== SCO4636 (UPF0336 protein SCO4636), Streptomyces coelicolor [Q9L0M4] ==

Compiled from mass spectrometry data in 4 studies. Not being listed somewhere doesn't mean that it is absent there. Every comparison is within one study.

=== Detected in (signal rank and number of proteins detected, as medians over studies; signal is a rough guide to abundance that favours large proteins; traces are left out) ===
cultured cells; rank 680 of 1800 (4 studies, 420 to 1000)

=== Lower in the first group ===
Streptomyces coelicolor colonies grown on SFM agar | strain 2H1A vs wild type | 1.7× (n=3)
Streptomyces coelicolor colonies grown on SFM agar | strain 2H1I vs wild type | 2.1× (n=3)
Streptomyces coelicolor colonies grown on SFM agar | strain 8H1B vs wild type | 1.8× (n=3)
Streptomyces coelicolor colonies grown on SFM agar | strain 9H1A vs wild type | 2.2× (n=3)
Streptomyces coelicolor colonies grown on SFM agar | strain 9H1B vs wild type | 1.9× (n=3)